## Staphylococcus aureus SAOUHSC_02921 (Alpha-acetolactate decarboxylase) [Q2FV19]

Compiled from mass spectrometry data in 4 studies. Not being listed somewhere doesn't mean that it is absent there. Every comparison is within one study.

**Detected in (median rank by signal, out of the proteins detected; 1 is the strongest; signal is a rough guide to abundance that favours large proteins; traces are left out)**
- cultured cells — rank 960 of 1500 (3 studies, 800 to 1100)

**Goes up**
- monensin-resistant mutant 1 vs susceptible parent strain [Staphylococcus aureus USA300 JE2 strains grown in Mueller-Hinton broth]: 1.5-fold (n=2)
- monensin-resistant mutant 2 vs susceptible parent strain [Staphylococcus aureus USA300 JE2 strains grown in Mueller-Hinton broth]: 1.6-fold (n=2)
- monensin-resistant mutant 3 vs susceptible parent strain [Staphylococcus aureus USA300 JE2 strains grown in Mueller-Hinton broth]: 1.6-fold (n=2)
- monensin-resistant mutant 4 vs susceptible parent strain [Staphylococcus aureus USA300 JE2 strains grown in Mueller-Hinton broth]: 1.4-fold (n=2)